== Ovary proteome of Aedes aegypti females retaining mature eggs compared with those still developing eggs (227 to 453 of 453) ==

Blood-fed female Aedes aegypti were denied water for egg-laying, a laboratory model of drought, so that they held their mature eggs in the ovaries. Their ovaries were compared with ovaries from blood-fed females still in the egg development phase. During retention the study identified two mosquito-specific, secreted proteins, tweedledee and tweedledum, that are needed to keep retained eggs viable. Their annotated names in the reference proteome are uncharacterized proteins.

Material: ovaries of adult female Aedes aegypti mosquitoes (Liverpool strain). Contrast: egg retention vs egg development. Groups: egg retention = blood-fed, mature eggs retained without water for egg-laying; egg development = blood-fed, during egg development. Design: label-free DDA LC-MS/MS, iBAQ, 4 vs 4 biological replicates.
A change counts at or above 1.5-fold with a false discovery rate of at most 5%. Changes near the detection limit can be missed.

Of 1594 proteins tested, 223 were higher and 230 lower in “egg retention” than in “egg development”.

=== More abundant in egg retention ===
gene_or_accession,protein_name,fold_change,q
XP_011493719.1,catalase isoform X2,5.1-fold,0.006
XP_001652571.1,gamma-aminobutyric acid receptor-associated protein,5.1-fold,0.0009
XP_001661938.2,DNA replication licensing factor Mcm3,5-fold,0.03
XP_001651411.2,lysosomal alpha-mannosidase,5-fold,0.0003
XP_001652077.1,serine protease easter,4.9-fold,0.01
XP_021694181.1,adenylosuccinate lyase,4.9-fold,0.02
XP_021700790.1,"cGMP-dependent protein kinase, isozyme 2 forms cD4/T1/T3A/T3B isoform X2",4.9-fold,0.02
XP_021695290.1,vacuolar protein sorting-associated protein 41 homolog,4.8-fold,0.001
XP_021694849.1,adenylate kinase isoenzyme 6 homolog,4.7-fold,0.04
XP_021697901.1,O-acetyl-ADP-ribose deacetylase 1 isoform X2,4.6-fold,0.03
XP_021702204.1,CD109 antigen isoform X12,4.5-fold,0.04
XP_001648458.1,aldose reductase,4.3-fold,0.004
XP_001655586.1,triosephosphate isomerase,4.3-fold,0.0004
XP_001659779.1,prolyl endopeptidase,4.3-fold,0.002
XP_021700839.1,sepiapterin reductase,4.3-fold,0.002
XP_001654080.1,probable histone-binding protein Caf1,4.3-fold,0.002
XP_001653563.1,cytosolic non-specific dipeptidase,4.2-fold,0.0004
XP_001659009.1,uncharacterized protein LOC5570230,4.1-fold,0.03
XP_001658975.1,uncharacterized protein LOC5570170,4.1-fold,0.005
XP_001650301.1,serine protease easter,4.1-fold,0.03
XP_001662412.1,nedd8-activating enzyme E1 catalytic subunit,4.1-fold,0.04
XP_001648771.2,uncharacterized protein LOC5564426,4-fold,0.02
XP_001662952.2,bifunctional purine biosynthesis protein PURH,4-fold,0.01
XP_011493633.2,farnesol dehydrogenase-like,4-fold,0.0004
XP_001656042.2,tether containing UBX domain for GLUT4,4-fold,0.04
XP_001649140.1,importin-9 isoform X2,4-fold,0.02
XP_001652432.2,adenosine kinase,3.9-fold,0.02
XP_001656487.1,protein arginine N-methyltransferase 1,3.9-fold,0.008
XP_001658644.1,serine protease inhibitor 42Dd isoform X7,3.9-fold,0.04
XP_021694819.1,cytosolic purine 5-nucleotidase isoform X3,3.8-fold,0.03
XP_001661237.1,delta-aminolevulinic acid dehydratase,3.8-fold,0.04
XP_001648745.1,CDGSH iron-sulfur domain-containing protein 2 homolog,3.8-fold,0.0004
XP_001663434.1,importin subunit beta isoform X2,3.7-fold,0.002
XP_001648461.1,aldose reductase isoform X1,3.7-fold,0.002
XP_001654142.1,COP9 signalosome complex subunit 4,3.6-fold,0.05
XP_021704013.1,"malate dehydrogenase, cytoplasmic isoform X2",3.5-fold,0.0007
XP_001663180.1,glucose-6-phosphate isomerase,3.5-fold,0.001
XP_011493351.1,glutathione S-transferase 1 isoform X3,3.5-fold,0.006
XP_001652273.1,muscle-specific protein 20,3.5-fold,0.03
XP_021712667.1,actin-related protein 2/3 complex subunit 3-like,3.4-fold,0.05
XP_021697939.1,FAS-associated factor 1 isoform X2,3.4-fold,0.03
XP_021693792.1,GILT-like protein 1 isoform X2,3.4-fold,0.02
XP_001653480.2,uncharacterized protein C05D11.1,3.4-fold,0.004
XP_021698478.1,BTB/POZ domain-containing protein KCTD12,3.4-fold,0.04
XP_001656430.1,cytosol aminopeptidase isoform X2,3.4-fold,0.01
XP_001650265.1,glycogen phosphorylase,3.4-fold,0.0008
XP_001662645.1,DNA replication licensing factor Mcm6,3.4-fold,0.02
XP_021698953.1,CAD protein,3.4-fold,0.02
XP_021694028.1,cysteine proteinase inhibitor 1,3.4-fold,0.04
XP_001658755.1,glutathione S-transferase 1,3.4-fold,0.02
XP_001658750.1,glutathione S-transferase 1,3.3-fold,0.02
XP_021705167.1,alcohol dehydrogenase class-3,3.3-fold,0.003
XP_001652257.1,dihydropteridine reductase isoform X2,3.2-fold,0.004
XP_011493352.2,glutathione S-transferase 1 isoform X2,3.1-fold,0.001
XP_021695990.1,RNA polymerase II degradation factor 1 isoform X2,3.1-fold,0.04
XP_001652075.2,venom protease,3.1-fold,0.02
XP_001662723.2,titin homolog,3.1-fold,0.05
XP_021693379.1,putative aminopeptidase W07G4.4,3.1-fold,0.0008
XP_001662183.2,leukocyte elastase inhibitor,3-fold,0.009
XP_001662954.2,replication protein A 70 kDa DNA-binding subunit,3-fold,0.03
XP_021701454.1,leukotriene A-4 hydrolase isoform X3,3-fold,0.01
XP_021693429.1,glutamyl aminopeptidase isoform X1,2.9-fold,0.01
XP_011493026.1,glyceraldehyde-3-phosphate dehydrogenase 1,2.9-fold,0.0004
XP_001660580.2,cytochrome b5,2.9-fold,0.03
XP_001648396.2,protein dj-1beta,2.9-fold,0.05
XP_001648569.1,ubiquitin-conjugating enzyme E2-22 kDa,2.9-fold,0.05
XP_001647884.1,SUMO-activating enzyme subunit 1,2.9-fold,0.03
XP_001653427.2,exportin-2,2.8-fold,0.02
XP_001660978.1,trifunctional purine biosynthetic protein adenosine-3,2.8-fold,0.03
XP_001650133.1,phosphoglycerate kinase,2.8-fold,0.003
XP_021700868.1,SUMO-activating enzyme subunit 2,2.8-fold,0.02
XP_001658642.1,serine protease inhibitor 42Dd isoform X5,2.7-fold,0.04
XP_001656390.1,ras-like GTP-binding protein Rho1 isoform X2,2.7-fold,0.02
XP_001648460.21,"1,5-anhydro-D-fructose reductase",2.7-fold,0.03
XP_001649030.2,chorion peroxidase,2.7-fold,0.02
XP_001650246.1,,2.6-fold,0.03
XP_021694820.1,programmed cell death protein 4,2.6-fold,0.02
XP_001662725.1,"aspartate aminotransferase, cytoplasmic",2.6-fold,0.03
XP_001654091.1,proteasome subunit alpha type-6,2.5-fold,0.04
XP_001649141.1,transketolase-like protein 2,2.5-fold,0.004
XP_001651109.1,uncharacterized protein LOC5566701 isoform X3,2.4-fold,0.03
XP_001654878.1,thioredoxin-2,2.3-fold,0.02
XP_021703472.1,angiotensin-converting enzyme,2.3-fold,0.01
XP_001648944.1,eukaryotic translation initiation factor 3 subunit M,2.2-fold,0.02
XP_001653792.1,protein l(2)37Cc,2.2-fold,0.04
XP_001662431.1,calmodulin,2.1-fold,0.04
XP_021700254.1,profilin,2.1-fold,0.008
XP_021701188.1,enolase,2.1-fold,0.003
XP_021711605.1,ubiquitin carboxyl-terminal hydrolase 5,2-fold,0.02
XP_001658844.1,bleomycin hydrolase isoform X2,2-fold,0.02
XP_021706629.16-phosphogluconatedehydrog,"6-phosphogluconate dehydrogenase, decarboxylating",1.9-fold,0.01
XP_001648014.1,retinal dehydrogenase 2,1.9-fold,0.03
XP_001650675.1,isocitrate dehydrogenase,1.9-fold,0.02
XP_001663268.1,ubiquitin carboxyl-terminal hydrolase,1.8-fold,0.03
XP_001657403.1,phosphoglycerate mutase 2,1.8-fold,0.02
XP_001662676.2,putative pterin-4-alpha-carbinolamine dehydratase,1.8-fold,0.009
XP_021697332.1,arginine kinase isoform X1,1.8-fold,0.009
XP_001657433.2,gelsolin,1.7-fold,0.04
XP_001648452.3,peroxiredoxin 1,1.6-fold,0.03
XP_021712235.1,peptidyl-prolyl cis-trans isomerase-like,1.6-fold,0.04

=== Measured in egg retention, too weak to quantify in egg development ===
id,description,replicates_detected
XP_001651106.2,transient-receptor-potential-like protein,4/4

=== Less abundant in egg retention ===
id,name,fold_change,q
XP_021699493.1,holotricin-3 isoform X3,6.5-fold,0.04
XP_001660604.1,signal recognition particle subunit SRP68,6.4-fold,0.02
XP_021712928.1,"histone H1A, sperm-like",6.2-fold,0.02
XP_001647837.2,serine protease Hayan isoform X2,6-fold,0.003
XP_001650130.2,protein transport protein Sec24C,5.9-fold,0.004
XP_011493522.1,nucleolar protein 56,5.5-fold,0.007
XP_021693606.1,endochitinase A,5.5-fold,0.01
XP_001657748.2,calreticulin,5.4-fold,0.0003
XP_001663011.1,upstream activation factor subunit spp27,5.3-fold,0.05
XP_021708572.1,"histidine-rich glycoprotein, partial",5.2-fold,0.0008
XP_021708350.1,protein DEK isoform X2,5-fold,0.01
XP_001662788.1,probable U2 small nuclear ribonucleoprotein A isoform X2,5-fold,0.003
XP_001659750.2,proteasome activator complex subunit 3,5-fold,0.02
XP_021705470.1,calumenin,4.9-fold,0.02
XP_011493703.1,coatomer subunit zeta-1 isoform X2,4.9-fold,0.04
XP_001660887.1,LDLR chaperone boca,4.9-fold,0.003
XP_001663005.2,periodic tryptophan protein 1 homolog,4.9-fold,0.02
XP_001650293.2,RNA-binding protein squid,4.8-fold,0.01
XP_001653144.1,heterogeneous nuclear ribonucleoprotein 27C,4.7-fold,0.001
XP_001652945.1,protein argonaute-3,4.7-fold,0.05
XP_001664204.1,tRNA (cytosine(34)-C(5))-methyltransferase,4.7-fold,0.01
XP_011493116.1,protein disulfide-isomerase,4.6-fold,0.0004
XP_021701535.1,"transcription factor A, mitochondrial",4.6-fold,0.004
XP_021706571.1,histone H2A-like,4.5-fold,0.01
XP_021712449.1,"histone H3-like, partial",4.5-fold,0.004
XP_001657556.2,lysosomal aspartic protease,4.4-fold,0.05
XP_001653914.1,uncharacterized protein LOC5580030,4.3-fold,0.003
XP_001654349.2,xylulose kinase,4.2-fold,0.03
XP_021701836.1,glucose-6-phosphate 1-epimerase,4.2-fold,0.01
XP_021699088.1,nuclear valosin-containing protein-like,4.2-fold,0.007
XP_001661825.1,importin subunit alpha-3,4.1-fold,0.04
XP_011493168.2,hypoxia up-regulated protein 1,4-fold,0.04
XP_021713139.1,CD2-associated protein,3.9-fold,0.03
XP_021706703.1,nucleolar protein 58 isoform X1,3.8-fold,0.02
XP_021700108.1,proteoglycan 4-like,3.8-fold,0.01
XP_001654136.1,prefoldin subunit 1,3.8-fold,0.01
XP_021706540.1,uncharacterized protein LOC110678229,3.8-fold,0.02
XP_001648952.2,ran-binding protein 3,3.7-fold,0.05
XP_021705306.1,ADP-ribosylation factor 2,3.6-fold,0.009
XP_001652964.1,cytochrome b-c1 complex subunit 7,3.6-fold,0.03
XP_021706532.1,late histone H2B.L4-like,3.6-fold,0.01
XP_021712918.1,regulator of chromosome condensation-like,3.5-fold,0.004
XP_021706918.1,synapse-associated protein of 47 kDa isoform X4,3.5-fold,0.02
XP_021696322.1,60S ribosomal protein L28,3.5-fold,0.0003
XP_001648362.2,MICOS complex subunit Mic19,3.5-fold,0.01
XP_001648594.1,60S ribosomal protein L29,3.4-fold,0.0003
XP_011493091.2,ABC transporter F family member 4,3.4-fold,0.01
XP_001656071.2,"isoleucine--tRNA ligase, cytoplasmic",3.4-fold,0.02
XP_021697287.1,vitelline membrane protein 15a-3-like,3.4-fold,0.007
XP_001654398.2,rRNA 2-O-methyltransferase fibrillarin,3.3-fold,0.004
XP_021692994.1,chorion peroxidase,3.2-fold,0.03
XP_021701092.1,ATP-citrate synthase isoform X3,3.2-fold,0.02
XP_001652933.1,40S ribosomal protein S29,3.2-fold,0.001
XP_001658066.2,protein yellow,3.2-fold,0.003
XP_001651042.1,RNA-binding protein squid isoform X4,3.1-fold,0.0005
XP_021692927.1,eukaryotic translation initiation factor 4B isoform X2,3.1-fold,0.002
XP_001656084.1,phenylalanine--tRNA ligase alpha subunit,3.1-fold,0.05
XP_001657489.1,mitochondrial import inner membrane translocase subunit Tim8,3.1-fold,0.02
XP_001656113.1,partner of Y14 and mago,3.1-fold,0.03
XP_001661966.1,60S ribosomal protein L36,3-fold,0.04
XP_001656912.2,H/ACA ribonucleoprotein complex subunit 4,3-fold,0.02
XP_021694843.1,high mobility group protein DSP1,3-fold,0.01
XP_001660557.1,GTP-binding protein SAR1,3-fold,0.02
XP_001649125.1,"ATP synthase subunit d, mitochondrial",3-fold,0.04
XP_021702288.1,zinc-type alcohol dehydrogenase-like protein C1773.06c isoform X1,2.9-fold,0.04
XP_001654319.1,28 kDa heat- and acid-stable phosphoprotein,2.9-fold,0.0009
XP_011492970.2,"ATP synthase subunit delta, mitochondrial",2.9-fold,0.05
XP_001652750.1,UDP-glucose 4-epimerase,2.8-fold,0.009
XP_001657106.1,eukaryotic translation initiation factor 6,2.8-fold,0.03
XP_001656026.2,tubulin beta-3 chain,2.7-fold,0.04
XP_021693754.1,nuclear transcription factor Y subunit beta isoform X7,2.7-fold,0.02
XP_001650201.1,"serine--tRNA ligase, cytoplasmic",2.7-fold,0.005
XP_001655038.2,protein Aatf,2.7-fold,0.04
XP_021700879.1,ATP-dependent RNA helicase vasa,2.7-fold,0.008
XP_021702542.1,protein bicaudal C,2.6-fold,0.03
XP_001659163.2,acidic leucine-rich nuclear phosphoprotein 32 family member A,2.6-fold,0.006
XP_021707382.1,tropomyosin-2 isoform X29,2.6-fold,0.03
XP_001659196.2,protein disulfide-isomerase A3,2.6-fold,0.004
XP_001661827.1,40S ribosomal protein S15,2.6-fold,0.004
XP_001659164.1,leucine-rich repeat transmembrane neuronal protein 3,2.5-fold,0.005
XP_021706324.1,glutamate--cysteine ligase,2.5-fold,0.05
XP_001647834.1,60S ribosomal protein L12,2.5-fold,0.001
XP_001657084.1,small glutamine-rich tetratricopeptide repeat-containing protein beta,2.4-fold,0.03
XP_001654090.1,probable small nuclear ribonucleoprotein Sm D2,2.4-fold,0.02
XP_001650915.1,60S ribosomal protein L38,2.4-fold,0.003
XP_011493143.1,acidic leucine-rich nuclear phosphoprotein 32 family member B,2.3-fold,0.006
XP_001653862.1,eukaryotic translation initiation factor 3 subunit L,2.3-fold,0.02
XP_001651796.1,eukaryotic translation initiation factor 3 subunit K,2.3-fold,0.01
XP_001657494.2,clathrin light chain isoform X1,2.3-fold,0.01
XP_001651725.1,heterogeneous nuclear ribonucleoprotein H3 isoform X1,2.3-fold,0.02
XP_001657165.1,la protein homolog,2.3-fold,0.03
XP_001657955.1,60S ribosomal protein L31,2.3-fold,0.007
XP_001659167.2,leucine-rich repeat transmembrane neuronal protein 4 isoform X1,2.3-fold,0.03
XP_011493344.1,uncharacterized protein LOC23687936,2.2-fold,0.006
XP_001652434.1,probable prefoldin subunit 6,2.2-fold,0.04
XP_001662374.1,eukaryotic translation initiation factor 3 subunit J,2.2-fold,0.02
XP_001659715.1,eukaryotic translation initiation factor 3 subunit F,2.2-fold,0.04
XP_001658759.1,eukaryotic translation initiation factor 3 subunit H,2.1-fold,0.05
XP_001662951.1,endoplasmin,2.1-fold,0.04
XP_001649059.1,60S acidic ribosomal protein P2,2.1-fold,0.02
XP_001657213.1,nucleoplasmin-like protein,2-fold,0.02
XP_021703523.1,glycine--tRNA ligase isoform X2,2-fold,0.04
XP_021706834.1,60S ribosomal protein L30,2-fold,0.04
XP_001659139.1,60S ribosomal protein L24,1.9-fold,0.01
XP_001652606.1,tumor protein D54 isoform X5,1.9-fold,0.05
XP_001655999.2,cathepsin L,1.8-fold,0.03
XP_021711736.1,eukaryotic translation initiation factor 5A,1.8-fold,0.03
XP_021706608.1,40S ribosomal protein S19a,1.8-fold,0.02
XP_021711974.1,40S ribosomal protein S20,1.8-fold,0.01
XP_001661768.1,60S ribosomal protein L27,1.8-fold,0.03
XP_001663765.1,60S ribosomal protein L23,1.8-fold,0.03
XP_021696259.1,60S ribosomal protein L14,1.8-fold,0.05
XP_001663129.1,60S ribosomal protein L11,1.8-fold,0.02
XP_021703749.1,40S ribosomal protein S21-like,1.8-fold,0.03
XP_021704310.1,40S ribosomal protein S12,1.8-fold,0.02
XP_001652846.1,60S ribosomal protein L21,1.7-fold,0.02
XP_001658296.1,"alanine--tRNA ligase, cytoplasmic",1.7-fold,0.03
XP_001656939.1,60S acidic ribosomal protein P1,1.7-fold,0.03
XP_001662411.1,proliferation-associated protein 2G4,1.7-fold,0.04
XP_001653087.2,40S ribosomal protein SA,1.7-fold,0.01
XP_001651456.1,60S ribosomal protein L26,1.6-fold,0.03
XP_001656889.1,40S ribosomal protein S5,1.6-fold,0.04
XP_001664282.1,translationally-controlled tumor protein homolog,1.6-fold,0.03
XP_021705544.1,60S ribosomal protein L13,1.6-fold,0.04
XP_001648896.1,60S ribosomal protein L5,1.5-fold,0.05
XP_021695708.1,60S ribosomal protein L19,1.5-fold,0.05